## Mus musculus Shq1 (Protein SHQ1 homolog) [Q7TMX5]

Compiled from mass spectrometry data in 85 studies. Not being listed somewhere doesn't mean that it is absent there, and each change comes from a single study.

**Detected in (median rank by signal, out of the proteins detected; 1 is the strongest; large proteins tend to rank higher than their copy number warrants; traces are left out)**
muscle stem cells  no. 630 of 6900 (1 study)
MH22a cells  no. 1200 of 6300 (1 study)
intestinal epithelial cells  no. 1600 of 7300 (1 study)
Pfa1 embryonic fibroblasts  no. 910 of 1900 (1 study)
LM3 cells  no. 1900 of 5800 (1 study)
spinal cord stem cell cultures  no. 2400 of 7700 (1 study)
immortalized macrophages  no. 1900 of 4900 (1 study)
spermatogonia  no. 2200 of 5900 (2 studies, 2200 to 2300)
spleen  no. 2600 of 7900 (4 studies, 1700 to 4100)
immortalized bone marrow-derived macrophages  no. 2000 of 4900 (2 studies, 1100 to 3000)
B cells  no. 2500 of 7500 (1 study)
spermatocytes  no. 2700 of 7000 (1 study)
iKras PDAC cells  no. 2400 of 5100 (1 study)
BMA3.1A7 cells  no. 2500 of 5500 (1 study)
bone marrow monocytes  no. 2300 of 4200 (1 study)
pluripotent stem cells  no. 3100 of 7000 (1 study)
embryonic stem cells  no. 2800 of 5300 (18 studies, middle half 2300 to 3200)
B16-F10 cells  no. 3300 of 7400 (1 study)
blood progenitor cells  no. 3600 of 8300 (1 study)
N9 microglia  no. 3200 of 6300 (1 study)
cytotoxic T cells  no. 3300 of 6300 (2 studies, 2000 to 4500)
Th2 cells  no. 3600 of 7200 (1 study)
ML-1 cells  no. 3700 of 7000 (1 study)
intestine  no. 4000 of 7800 (2 studies, 3500 to 4400)
stomach  no. 4000 of 8000 (2 studies, 3100 to 5000)
cancer-associated fibroblasts  no. 3400 of 5500 (1 study)
activated B cells  no. 4000 of 7800 (2 studies, 3300 to 4800)
RAW264.7 cells  no. 3700 of 6200 (1 study)
BV-2 cells  no. 3900 of 7100 (2 studies, 3600 to 4300)
NIH-3T3 cells  no. 3900 of 6800 (1 study)
subcutaneous adipose tissue  no. 4500 of 8700 (1 study)
brain  no. 4600 of 9200 (2 studies, 2200 to 7100)
CD8+ T cells  no. 4000 of 6800 (6 studies, 2700 to 4400)
gastruloids  no. 3400 of 5000 (1 study)
kidney  no. 4700 of 9400 (2 studies, 2500 to 7000)
visceral adipose tissue  no. 4600 of 8700 (1 study)
hematopoietic progenitor cells  no. 4200 of 6600 (1 study)
neural progenitor cells  no. 4100 of 6300 (1 study)
J774A.1 cells  no. 4000 of 5900 (1 study)
Ba/F3 cells  no. 4000 of 5700 (1 study)
embryonic fibroblasts  no. 4400 of 7200 (4 studies, 3200 to 5900)
embryo  no. 4000 of 5700 (1 study)
Hepa 1-6 cells  no. 4600 of 7800 (1 study)
NSC-34 cells  no. 4200 of 6300 (1 study)
CD4+ T cells  no. 4500 of 7100 (1 study)
lung  no. 4900 of 8200 (2 studies, 4700 to 5000)
testis  no. 4800 of 7200 (3 studies, 3000 to 6700)
lymph node T cells  no. 4800 of 7000 (1 study)
embryo head  no. 5000 of 7400 (1 study)
IMG microglial cells  no. 5400 of 8100 (1 study)

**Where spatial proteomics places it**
cytosol  E14TG2a cells

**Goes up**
LPS + IL-4 stimulation vs naive, in primary B cells from mouse lymph nodes, activated in culture: quantified only in LPS + IL-4 (n=3)
activated vs naive, in primary B cells from mouse lymph nodes: 20× (n=3)
LPS and IL-4 (24 h) vs naive, in CD19+ B cells sorted from lymph nodes of adult C57BL/6 mice: 13× (n=3)
anti-CD40 (40 h) vs naive, in B cells purified from lymph nodes of adult C57BL/6 mice: 6.8× (n=3)
anti-CD40 + IL-4 (40 h) vs naive, in B cells purified from lymph nodes of adult C57BL/6 mice: 12× (n=3)
anti-IgM (40 h) vs naive, in B cells purified from lymph nodes of adult C57BL/6 mice: 19× (n=3)
anti-IgM + anti-CD40 (40 h) vs naive, in B cells purified from lymph nodes of adult C57BL/6 mice: 19× (n=3); this study has 2 more such comparisons
CD3/CD28 activation for 24 h vs non-stimulated, empty vector, in primary CD4+ T cells from mice transduced with an empty vector: 1.7× (n=4)
CD3/CD28 activation for 48 h vs non-stimulated, empty vector, in primary CD4+ T cells from mice transduced with an empty vector: 1.8× (n=4)
CD3/CD28 stimulation for 48 h vs not stimulated, Foxk1 knockout, in CD8+ T cells from wild-type mice: 2.9× (n=4)
late 1-cell embryo vs MII oocyte, in mouse oocytes and preimplantation embryos: 1.8× (n=3)
postnatal day 10 vs day 5, in oocytes isolated from mouse ovaries: 1.8× (n=6)
round spermatids vs late diplotene spermatocytes, in sorted male germ cells from mouse testis: quantified only in Round spermatids (n=3)
IL-1β and IL-23 (psoriatic) vs IL-7 alone (homeostatic), in in vitro-expanded IL-17-producing γδ T cells from mouse lymph nodes: 1.7× (n=12)

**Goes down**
MYCi361 vs untreated, both activated, in primary B cells from mouse lymph nodes: 1.6× (n=3)
TLR9 ligand added vs none, in wild-type B cells stimulated with anti-IgM and anti-CD40, in splenic CD23+ B cells from mice, purified and stimulated in vitro: 1.5× (n=4)
TLR9 ligand added vs none, in Rock1 knockout B cells stimulated with anti-IgM and anti-CD40, in splenic CD23+ B cells from mice, purified and stimulated in vitro: 1.6× (n=4)
4 weeks vs 1 week of age, in brain of C57BL/6J mice: 1.5× (n=9)
Zbed6 knockout vs wild type, in C2C12 mouse myoblast cells: 1.6×
wild-type C. rodentium-attached cells (6 dpi) vs uninfected, in EpCAM+ colonic epithelial cells sorted from distal colon of C57BL/6 mice: 1.4× (n=3)
Usp30 knockout vs wild type, both restimulated with anti-CD3 for 4.5 h, in in vitro activated cytotoxic T lymphocytes from mouse, maintained in IL-2: 1.7× (n=4)
CYLD-deficient vs wild-type, day 3 of reprogramming, in mouse embryonic fibroblasts and early iPSC colonies during reprogramming with Yamanaka factors: 1.6× (n=3)
72 h vs 0 h, in mouse embryonic stem cell-derived gastruloids: 1.6× (n=3)
96 h vs 0 h, in mouse embryonic stem cell-derived gastruloids: 1.5× (n=3)
4 weeks vs 1 week of age, in kidney of C57BL/6J mice: 1.8× (n=10)
tirapazamine-resistant subline (kept in 5 µM tirapazamine) vs parental line, in mouse MH22a hepatoma cells: 1.4× (n=3)
24 h 2D culture of primary hepatocytes vs whole liver, in primary hepatocytes isolated from liver of adult male C57BL/6NTac mice and 2D-cultured vs liver of adult male C57BL/6NTac mice: quantified only in Liver (n=8)
zygotene vs leptotene spermatocytes, in sorted male germ cells from mouse testis: 3.6× (n=3)
fluvastatin pre-treatment vs none, both LPS + IL-4 in cholesterol-free medium, in splenic B cells from adult C57BL/6J mice: 1.8× (n=4)

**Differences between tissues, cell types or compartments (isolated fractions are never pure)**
CD11b-high vs CD11b-low precursors, both from control mice, in Mus musculus bone marrow monocytes: 1.6× lower (n=4)

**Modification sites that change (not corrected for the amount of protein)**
S553 phosphorylation (Q7TMX5): JAK2 V617F vs wild-type JAK2, both untreated, in mouse Ba/F3 pro-B cells expressing JAK2: quantified only in WT untreated (n=4)
S553 phosphorylation (Q7TMX5): 4OHT induction of cRAF-ErT2 (2 h) vs non-induced, both with DMSO, in Erk1-knockout, Erk2-null mouse embryonic stem cells expressing analogue-sensitive Erk2 Q103A and inducible cRAF-ErT2: 5× higher (n=3)
S553 phosphorylation (Q7TMX5): 1-NM-PP1 vs DMSO pretreatment, both with 4OHT induction, in Erk1-knockout, Erk2-null mouse embryonic stem cells expressing analogue-sensitive Erk2 Q103A and inducible cRAF-ErT2: 3.6× lower (n=3)
S556 phosphorylation (Q7TMX5): 4OHT induction of cRAF-ErT2 (2 h) vs non-induced, both with DMSO, in Erk1-knockout, Erk2-null mouse embryonic stem cells expressing analogue-sensitive Erk2 Q103A and inducible cRAF-ErT2: 4× higher (n=3)
S556 phosphorylation (Q7TMX5): 1-NM-PP1 vs DMSO pretreatment, both with 4OHT induction, in Erk1-knockout, Erk2-null mouse embryonic stem cells expressing analogue-sensitive Erk2 Q103A and inducible cRAF-ErT2: 3.1× lower (n=3)